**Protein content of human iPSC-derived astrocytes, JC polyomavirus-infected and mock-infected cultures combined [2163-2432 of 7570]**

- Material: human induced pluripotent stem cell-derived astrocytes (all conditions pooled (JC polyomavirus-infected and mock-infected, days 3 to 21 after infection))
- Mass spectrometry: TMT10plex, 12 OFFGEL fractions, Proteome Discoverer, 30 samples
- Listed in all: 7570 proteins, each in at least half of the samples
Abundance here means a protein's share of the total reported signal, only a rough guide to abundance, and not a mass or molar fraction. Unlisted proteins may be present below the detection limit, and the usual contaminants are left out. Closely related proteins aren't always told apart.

| gene name | accession | protein name | amount (ppm) |
| --- | --- | --- | --- |
| TIAL1 | Q01085 | Nucleolysin TIAR | 67 |
| PUM3 | Q15397 | Pumilio homolog 3 | 67 |
| CLN5 | O75503 | Bis(monoacylglycero)phosphate synthase CLN5 | 67 |
| PCID2 | Q5JVF3 | PCI domain-containing protein 2 | 66 |
| PUM1 | Q5T1Z8 | Pumilio homolog 1 | 66 |
| CIAPIN1 | Q6FI81 | Anamorsin | 66 |
| MOV10 | Q9HCE1 | Helicase MOV-10 | 66 |
| ATOX1 | O00244 | Copper transport protein ATOX1 | 66 |
| ALDH16A1 | Q8IZ83 | Aldehyde dehydrogenase family 16 member A1 | 66 |
| TAGLN3 | Q9UI15 | Transgelin-3 | 66 |
| PPIH | C9JQD4 | Peptidyl-prolyl cis-trans isomerase | 66 |
| MAPKAPK2 | P49137 | MAP kinase-activated protein kinase 2 | 66 |
| CAB39L | Q9H9S4 | Calcium-binding protein 39-like | 66 |
| TEX10 | Q9NXF1 | Testis-expressed protein 10 | 66 |
| GIPC1 | O14908 | PDZ domain-containing protein GIPC1 | 66 |
| FNDC3A | Q9Y2H6 | Fibronectin type-III domain-containing protein 3A | 66 |
| THOC3 | Q96J01 | THO complex subunit 3 | 66 |
| ARFGAP1 | Q8N6T3 | ADP-ribosylation factor GTPase-activating protein 1 | 66 |
| DARS2 | Q6PI48 | Aspartate--tRNA ligase, mitochondrial | 66 |
| PNPT1 | Q8TCS8 | Polyribonucleotide nucleotidyltransferase 1, mitochondrial | 66 |
| FAM50A | Q14320 | Protein FAM50A | 66 |
| NF1 | P21359 | Neurofibromin | 66 |
| DIP2B | Q9P265 | Disco-interacting protein 2 homolog B | 66 |
| TCEAL3 | Q969E4 | Transcription elongation factor A protein-like 3 | 66 |
| EXOSC9 | Q06265 | Exosome complex component RRP45 | 66 |
| FAM98B | Q52LJ0 | Protein FAM98B | 65 |
| TSR1 | Q2NL82 | Pre-rRNA-processing protein TSR1 homolog | 65 |
| NUMB | P49757 | Protein numb homolog | 65 |
| ABCF3 | Q9NUQ8 | ATP-binding cassette sub-family F member 3 | 65 |
| ZC3H15 | Q8WU90 | Zinc finger CCCH domain-containing protein 15 | 65 |
| PSMD9 | F5H5V4 | 26S proteasome non-ATPase regulatory subunit 9 | 65 |
| SRSF10 | O75494 | Serine/arginine-rich splicing factor 10 | 65 |
| SYNJ1 | C9JFZ1 | Phosphoinositide 5-phosphatase | 65 |
| FMNL2 | Q96PY5 | Formin-like protein 2 | 65 |
| ATP1B1 | P05026 | Sodium/potassium-transporting ATPase subunit beta-1 | 65 |
| ITPKB | P27987 | Inositol-trisphosphate 3-kinase B | 65 |
| NFS1 | Q9Y697 | Cysteine desulfurase | 65 |
| RNF40 | H3BP71 | E3 ubiquitin protein ligase | 65 |
| CDK2 | P24941 | Cyclin-dependent kinase 2 | 65 |
| BICD2 | Q8TD16 | Protein bicaudal D homolog 2 | 65 |
| MRTO4 | Q9UKD2 | mRNA turnover protein 4 homolog | 65 |
| RBX1 | P62877 | E3 ubiquitin-protein ligase RBX1 | 65 |
| KIAA1217 | Q5T5P2 | Sickle tail protein homolog | 65 |
| NDUFS7 | F5H5N1 | Complex I-20kD | 65 |
| DIS3L2 | Q8IYB7 | DIS3-like exonuclease 2 | 65 |
| ERLIN1 | O75477 | Erlin-1 | 65 |
| CHAMP1 | Q96JM3 | Chromosome alignment-maintaining phosphoprotein 1 | 65 |
| AARSD1 | Q9BTE6 | Alanyl-tRNA editing protein Aarsd1 | 65 |
| GFPT2 | O94808 | Glutamine--fructose-6-phosphate aminotransferase [isomerizing] 2 | 64 |
| AFAP1 | Q8N556 | Actin filament-associated protein 1 | 64 |
| MYO18A | Q92614 | Unconventional myosin-XVIIIa | 64 |
| BCAR1 | A0A2R8Y4C2 | Breast cancer anti-estrogen resistance protein 1 | 64 |
| PPP4R1 | Q8TF05 | Serine/threonine-protein phosphatase 4 regulatory subunit 1 | 64 |
| APOL2 | Q9BQE5 | Apolipoprotein L2 | 64 |
| BAG2 | O95816 | BAG family molecular chaperone regulator 2 | 64 |
| TBRG4 | Q969Z0 | FAST kinase domain-containing protein 4 | 64 |
| COMMD3-BMI1 | R4GMX3 | COMMD3-BMI1 readthrough | 64 |
| FKBP8 | Q14318 | Peptidyl-prolyl cis-trans isomerase FKBP8 | 64 |
| PRXL2A | Q9BRX8 | Peroxiredoxin-like 2A | 64 |
| CNPY2 | Q9Y2B0 | Protein canopy homolog 2 | 64 |
| PPP1R18 | A0A0G2JHC2 | PPP1R18 | 64 |
| GLUL | A0A2R8YDT1 | Glutamine synthetase | 64 |
| AIDA | Q96BJ3 | Axin interactor, dorsalization-associated protein | 64 |
| A0A3B3ITX4 | A0A3B3ITX4 | Uncharacterized protein | 64 |
| ELP1 | A0A6Q8PFH9 | Elongator complex protein 1 | 64 |
| CEP290 | A0A6Q8PGB1 | Centrosomal protein of 290 kDa | 64 |
| ANP32E | Q9BTT0 | Acidic leucine-rich nuclear phosphoprotein 32 family member E | 64 |
| HAGH | Q16775 | Hydroxyacylglutathione hydrolase, mitochondrial | 64 |
| GTF3C5 | Q9Y5Q8 | General transcription factor 3C polypeptide 5 | 64 |
| CHMP3 | Q9Y3E7 | Charged multivesicular body protein 3 | 64 |
| NT5DC3 | Q86UY8 | 5'-nucleotidase domain-containing protein 3 | 64 |
| BPNT2 | Q9NX62 | Golgi-resident adenosine 3',5'-bisphosphate 3'-phosphatase | 64 |
| UBE2Z | Q9H832 | Ubiquitin-conjugating enzyme E2 Z | 63 |
| LRSAM1 | A0A6Q8PFL5 | E3 ubiquitin-protein ligase LRSAM1 | 63 |
| PDCD6 | O75340 | Programmed cell death protein 6 | 63 |
| UFD1 | Q92890 | Ubiquitin recognition factor in ER-associated degradation protein 1 | 63 |
| MID1 | O15344 | E3 ubiquitin-protein ligase Midline-1 | 63 |
| ARPP19 | H3BQ52 | cAMP-regulated phosphoprotein 19 | 63 |
| ZG16B | A0A0C4DGN4 | Zymogen granule protein 16 homolog B | 63 |
| CTTNBP2NL | Q9P2B4 | CTTNBP2 N-terminal-like protein | 63 |
| CLEC16A | Q2KHT3 | Protein CLEC16A | 63 |
| NUP188 | Q5SRE5 | Nucleoporin NUP188 | 63 |
| PCDHGB6 | Q9Y5F9 | Protocadherin gamma-B6 | 63 |
| ITPR2 | Q14571 | Inositol 1,4,5-trisphosphate-gated calcium channel ITPR2 | 63 |
| CERT1 | Q9Y5P4 | Ceramide transfer protein | 63 |
| RELCH | A0A2R8Y566 | RAB11-binding protein RELCH | 63 |
| CBFB | Q13951 | Core-binding factor subunit beta | 63 |
| RABL6 | Q3YEC7 | Rab-like protein 6 | 63 |
| SNW1 | Q13573 | SNW domain-containing protein 1 | 63 |
| PPCS | Q9HAB8 | Phosphopantothenate--cysteine ligase | 63 |
| ARF4 | P18085 | ADP-ribosylation factor 4 | 62 |
| SYNE3 | Q6ZMZ3 | Nesprin-3 | 62 |
| ITGA7 | Q13683 | Integrin alpha-7 | 62 |
| FHOD1 | Q9Y613 | FH1/FH2 domain-containing protein 1 | 62 |
| SERPINE1 | P05121 | Plasminogen activator inhibitor 1 | 62 |
| SHROOM3 | Q8TF72 | Protein Shroom3 | 62 |
| IDH3A | H0YL72 | Isocitrate dehydrogenase | 62 |
| NPC1 | O15118 | NPC intracellular cholesterol transporter 1 | 62 |
| NAE1 | Q13564 | NEDD8-activating enzyme E1 regulatory subunit | 62 |
| MTCH1 | Q9NZJ7 | Mitochondrial carrier homolog 1 | 62 |
| DHX36 | Q9H2U1 | ATP-dependent DNA/RNA helicase DHX36 | 62 |
| POFUT1 | Q9H488 | GDP-fucose protein O-fucosyltransferase 1 | 62 |
| ATP2C1 | P98194 | Calcium-transporting ATPase type 2C member 1 | 62 |
| AEBP1 | Q8IUX7 | Adipocyte enhancer-binding protein 1 | 62 |
| ADISSP | Q9GZN8 | Adipose-secreted signaling protein | 62 |
| FAS | P25445 | Tumor necrosis factor receptor superfamily member 6 | 62 |
| MAN2A1 | Q16706 | Alpha-mannosidase 2 | 62 |
| PIGT | A0A1W2PNP0 | GPI transamidase component PIG-T | 62 |
| DDX39A | O00148 | ATP-dependent RNA helicase DDX39A | 62 |
| AP3M1 | Q9Y2T2 | AP-3 complex subunit mu-1 | 62 |
| WDR18 | Q9BV38 | WD repeat-containing protein 18 | 62 |
| NELFB | A0A5H1ZRP4 | Negative elongation factor B | 62 |
| FNTA | P49354 | Protein farnesyltransferase/geranylgeranyltransferase type-1 subunit alpha | 62 |
| ATP6V1F | Q16864 | V-type proton ATPase subunit F | 62 |
| SORBS3 | O60504 | Vinexin | 62 |
| NUP88 | Q99567 | Nuclear pore complex protein Nup88 | 62 |
| DTD1 | Q8TEA8 | D-aminoacyl-tRNA deacylase 1 | 62 |
| HMGN3 | Q15651 | High mobility group nucleosome-binding domain-containing protein 3 | 62 |
| RPS6KA3 | B1AXG1 | Non-specific serine/threonine protein kinase | 61 |
| DRG2 | P55039 | Developmentally-regulated GTP-binding protein 2 | 61 |
| MRPS22 | P82650 | Small ribosomal subunit protein mS22 | 61 |
| LRRC8A | Q8IWT6 | Volume-regulated anion channel subunit LRRC8A | 61 |
| RETSAT | Q6NUM9 | All-trans-retinol 13,14-reductase | 61 |
| DTX3L | Q8TDB6 | E3 ubiquitin-protein ligase DTX3L | 61 |
| CCDC50 | Q8IVM0 | Coiled-coil domain-containing protein 50 | 61 |
| WWTR1 | Q9GZV5 | WW domain-containing transcription regulator protein 1 | 61 |
| DHX29 | A0A087WYN9 | ATP-dependent RNA helicase DHX29 | 61 |
| PYCR1 | P32322 | Pyrroline-5-carboxylate reductase 1, mitochondrial | 61 |
| FAM136A | Q96C01 | Protein FAM136A | 61 |
| ITGA4 | P13612 | Integrin alpha-4 | 61 |
| ANKRD28 | O15084 | Serine/threonine-protein phosphatase 6 regulatory ankyrin repeat subunit A | 61 |
| USP24 | Q9UPU5 | Ubiquitin carboxyl-terminal hydrolase 24 | 61 |
| FN3KRP | Q9HA64 | Ketosamine-3-kinase | 61 |
| MTCL1 | Q9Y4B5 | Microtubule cross-linking factor 1 | 61 |
| GPHN | Q9NQX3 | Gephyrin | 60 |
| MDN1 | Q9NU22 | Midasin | 60 |
| FAM3C | Q92520 | Protein FAM3C | 60 |
| CASP3 | P42574 | Caspase-3 | 60 |
| PPP4R3A | Q6IN85 | Serine/threonine-protein phosphatase 4 regulatory subunit 3A | 60 |
| PDE12 | F6T1Q0 | 2',5'-phosphodiesterase 12 | 60 |
| LYPLAL1 | Q5VWZ2 | Lysophospholipase-like protein 1 | 60 |
| LAMA4 | Q16363 | Laminin subunit alpha-4 | 60 |
| MAOA | P21397 | Amine oxidase [flavin-containing] A | 60 |
| BROX | Q5VW32 | BRO1 domain-containing protein BROX | 60 |
| LNPEP | Q9UIQ6 | Leucyl-cystinyl aminopeptidase | 60 |
| CTPS2 | Q9NRF8 | CTP synthase 2 | 60 |
| NAXE | Q8NCW5 | NAD(P)H-hydrate epimerase | 60 |
| BRD4 | O60885 | Bromodomain-containing protein 4 | 60 |
| SGSH | P51688 | N-sulphoglucosamine sulphohydrolase | 60 |
| SH3KBP1 | Q96B97 | SH3 domain-containing kinase-binding protein 1 | 60 |
| TPMT | P51580 | Thiopurine S-methyltransferase | 60 |
| MRPL47 | Q9HD33 | Large ribosomal subunit protein uL29m | 60 |
| PTGES2 | Q9H7Z7 | Prostaglandin E synthase 2 | 60 |
| SLC4A7 | Q9Y6M7 | Sodium bicarbonate cotransporter 3 | 60 |
| OXA1L | Q15070 | Mitochondrial inner membrane protein OXA1L | 60 |
| RBM26 | Q5T8P6 | RNA-binding protein 26 | 59 |
| VPS53 | Q5VIR6 | Vacuolar protein sorting-associated protein 53 homolog | 59 |
| KRR1 | Q13601 | KRR1 small subunit processome component homolog | 59 |
| PI4KA | P42356 | Phosphatidylinositol 4-kinase alpha | 59 |
| ARMCX3 | Q9UH62 | Armadillo repeat-containing X-linked protein 3 | 59 |
| RNF20 | Q5VTR2 | E3 ubiquitin-protein ligase BRE1A | 59 |
| SDC2 | P34741 | Syndecan-2 | 59 |
| GPSM1 | Q86YR5 | G-protein-signaling modulator 1 | 59 |
| KNTC1 | P50748 | Kinetochore-associated protein 1 | 59 |
| VPS11 | A0A087WXL6 | Vacuolar protein sorting-associated protein 11 homolog | 59 |
| GALE | Q14376 | UDP-glucose 4-epimerase | 59 |
| DCTD | P32321 | Deoxycytidylate deaminase | 59 |
| OSBPL6 | Q9BZF3 | Oxysterol-binding protein-related protein 6 | 59 |
| RPA2 | P15927 | Replication protein A 32 kDa subunit | 59 |
| APRT | P07741 | Adenine phosphoribosyltransferase | 59 |
| SCAMP4 | Q969E2 | Secretory carrier-associated membrane protein 4 | 59 |
| NDUFS8 | O00217 | NADH dehydrogenase [ubiquinone] iron-sulfur protein 8, mitochondrial | 59 |
| CPNE4 | Q96A23 | Copine-4 | 59 |
| SIN3A | Q96ST3 | Paired amphipathic helix protein Sin3a | 59 |
| SUMF2 | Q8NBJ7 | Inactive C-alpha-formylglycine-generating enzyme 2 | 59 |
| MALT1 | Q9UDY8 | Mucosa-associated lymphoid tissue lymphoma translocation protein 1 | 59 |
| NT5C2 | A0A6Q8PHP0 | Cytosolic purine 5'-nucleotidase | 59 |
| GIT1 | J3QRU8 | ARF GTPase-activating protein GIT1 | 59 |
| EEFSEC | P57772 | Selenocysteine-specific elongation factor | 59 |
| RUFY1 | Q96T51 | RUN and FYVE domain-containing protein 1 | 59 |
| LSM8 | O95777 | U6 snRNA-associated Sm-like protein LSm8 | 59 |
| TRIR | Q9BQ61 | Telomerase RNA component interacting RNase | 58 |
| MRPL38 | Q96DV4 | Large ribosomal subunit protein mL38 | 58 |
| SMARCE1 | A0A2R8Y855 | SWI/SNF-related matrix-associated actin-dependent regulator of chromatin subfamily E member 1 | 58 |
| TRNT1 | Q96Q11 | CCA tRNA nucleotidyltransferase 1, mitochondrial | 58 |
| PSPH | C9JBI3 | O-phosphoserine phosphohydrolase | 58 |
| CENPV | Q7Z7K6 | Centromere protein V | 58 |
| LY6H | O94772 | Lymphocyte antigen 6H | 58 |
| MRPS35 | P82673 | Small ribosomal subunit protein mS35 | 58 |
| HOMER3 | Q9NSC5 | Homer protein homolog 3 | 58 |
| DNAJB6 | O75190 | DnaJ homolog subfamily B member 6 | 58 |
| IQGAP3 | Q86VI3 | Ras GTPase-activating-like protein IQGAP3 | 58 |
| MARK3 | P27448 | MAP/microtubule affinity-regulating kinase 3 | 58 |
| ERG28 | Q9UKR5 | Ergosterol biosynthetic protein 28 homolog | 58 |
| ITGA5 | P08648 | Integrin alpha-5 | 58 |
| ASL | P04424 | Argininosuccinate lyase | 58 |
| DIDO1 | Q9BTC0 | Death-inducer obliterator 1 | 57 |
| UBE2K | P61086 | Ubiquitin-conjugating enzyme E2 K | 57 |
| RANBP3 | B7Z7F3 | Ran-binding protein 3 | 57 |
| UCHL3 | P15374 | Ubiquitin carboxyl-terminal hydrolase isozyme L3 | 57 |
| GOLGA2 | A0A6Q8KRG2 | Golgin subfamily A member 2 | 57 |
| HACD2 | Q6Y1H2 | Very-long-chain (3R)-3-hydroxyacyl-CoA dehydratase 2 | 57 |
| WDR47 | O94967 | WD repeat-containing protein 47 | 57 |
| CUX1 | A0A2R8Y852 | Homeobox protein cut-like | 57 |
| RIN1 | Q13671 | Ras and Rab interactor 1 | 57 |
| RHPN2 | Q8IUC4 | Rhophilin-2 | 57 |
| MAGED1 | Q9Y5V3 | Melanoma-associated antigen D1 | 57 |
| TRIP10 | Q15642 | Cdc42-interacting protein 4 | 57 |
| NAGA | P17050 | Alpha-N-acetylgalactosaminidase | 57 |
| RAF1 | P04049 | RAF proto-oncogene serine/threonine-protein kinase | 57 |
| PANK4 | Q9NVE7 | 4'-phosphopantetheine phosphatase | 57 |
| XRCC1 | P18887 | DNA repair protein XRCC1 | 57 |
| DYNLL2 | Q96FJ2 | Dynein light chain 2, cytoplasmic | 57 |
| CCS | J3KNF4 | Copper chaperone for superoxide dismutase | 57 |
| PTPRE | P23469 | Receptor-type tyrosine-protein phosphatase epsilon | 57 |
| RRAS | P10301 | Ras-related protein R-Ras | 57 |
| RPL37A | P61513 | Large ribosomal subunit protein eL43 | 57 |
| GBP2 | P32456 | Guanylate-binding protein 2 | 57 |
| TLE3 | Q04726 | Transducin-like enhancer protein 3 | 57 |
| PRSS23 | O95084 | Serine protease 23 | 57 |
| DNAH8 | H0Y7V4 | Dynein heavy chain 8, axonemal | 56 |
| NT5DC2 | Q9H857 | 5'-nucleotidase domain-containing protein 2 | 56 |
| GABARAP | O95166 | Gamma-aminobutyric acid receptor-associated protein | 56 |
| NDUFA7 | O95182 | NADH dehydrogenase [ubiquinone] 1 alpha subcomplex subunit 7 | 56 |
| QRICH1 | Q2TAL8 | Transcriptional regulator QRICH1 | 56 |
| TAP2 | Q03519 | Antigen peptide transporter 2 | 56 |
| PREPL | Q4J6C6 | Prolyl endopeptidase-like | 56 |
| NDUFS6 | O75380 | NADH dehydrogenase [ubiquinone] iron-sulfur protein 6, mitochondrial | 56 |
| GNA12 | Q03113 | Guanine nucleotide-binding protein subunit alpha-12 | 56 |
| CORO1A | P31146 | Coronin-1A | 56 |
| NDUFB10 | H3BPJ9 | Complex I-PDSW | 56 |
| IGF1R | C9J5X1 | Tyrosine-protein kinase receptor | 56 |
| SPTBN2 | O15020 | Spectrin beta chain, non-erythrocytic 2 | 56 |
| BCL2L13 | Q9BXK5 | Bcl-2-like protein 13 | 56 |
| TRAPPC8 | Q9Y2L5 | Trafficking protein particle complex subunit 8 | 56 |
| PRPSAP2 | O60256 | Phosphoribosyl pyrophosphate synthase-associated protein 2 | 56 |
| POTEI | P0CG38 | POTE ankyrin domain family member I | 56 |
| TMBIM6 | F8VSI7 | Bax inhibitor 1 | 56 |
| PURB | Q96QR8 | Transcriptional regulator protein Pur-beta | 56 |
| NUDT11 | Q96G61 | Diphosphoinositol polyphosphate phosphohydrolase 3-beta | 56 |
| RILPL1 | Q5EBL4 | RILP-like protein 1 | 56 |
| VPS33A | Q96AX1 | Vacuolar protein sorting-associated protein 33A | 56 |
| SLC7A1 | P30825 | High affinity cationic amino acid transporter 1 | 56 |
| GPM6A | P51674 | Neuronal membrane glycoprotein M6-a | 56 |
| ACOT13 | Q9NPJ3 | Acyl-coenzyme A thioesterase 13 | 55 |
| CNTNAP1 | P78357 | Contactin-associated protein 1 | 55 |
| GYS1 | P13807 | Glycogen [starch] synthase, muscle | 55 |
| PPWD1 | Q96BP3 | Peptidylprolyl isomerase domain and WD repeat-containing protein 1 | 55 |
| EFL1 | Q7Z2Z2 | Elongation factor-like GTPase 1 | 55 |
| PDCL3 | Q9H2J4 | Phosducin-like protein 3 | 55 |
| IFIT5 | Q13325 | Interferon-induced protein with tetratricopeptide repeats 5 | 55 |
| PLCB3 | Q01970 | 1-phosphatidylinositol 4,5-bisphosphate phosphodiesterase beta-3 | 55 |
| VWA5A | O00534 | von Willebrand factor A domain-containing protein 5A | 55 |
| ABHD14A-ACY1 | A0A1B0GW23 | N-acyl-L-amino-acid amidohydrolase | 55 |
| RASA1 | P20936 | Ras GTPase-activating protein 1 | 55 |
| ACSS2 | Q9NR19 | Acetyl-coenzyme A synthetase, cytoplasmic | 55 |
| COPS7B | Q9H9Q2 | COP9 signalosome complex subunit 7b | 55 |
| TRIM5 | Q9C035 | Tripartite motif-containing protein 5 | 55 |
| PLRG1 | O43660 | Pleiotropic regulator 1 | 55 |
| UBN1 | Q9NPG3 | Ubinuclein-1 | 55 |
| CD99L2 | Q8TCZ2 | CD99 antigen-like protein 2 | 55 |
| IWS1 | Q96ST2 | Protein IWS1 homolog | 55 |
| DRG1 | Q9Y295 | Developmentally-regulated GTP-binding protein 1 | 55 |
| MPI | P34949 | Mannose-6-phosphate isomerase | 55 |
| FIP1L1 | Q6UN15 | Pre-mRNA 3'-end-processing factor FIP1 | 55 |
| CLASP2 | E7EW49 | CLIP-associating protein 2 | 55 |
| ZC3H7A | Q8IWR0 | Zinc finger CCCH domain-containing protein 7A | 54 |
| NDUFB3 | O43676 | NADH dehydrogenase [ubiquinone] 1 beta subcomplex subunit 3 | 54 |
| PPP1CA | P62136 | Serine/threonine-protein phosphatase PP1-alpha catalytic subunit | 54 |
| MXRA7 | P84157 | Matrix-remodeling-associated protein 7 | 54 |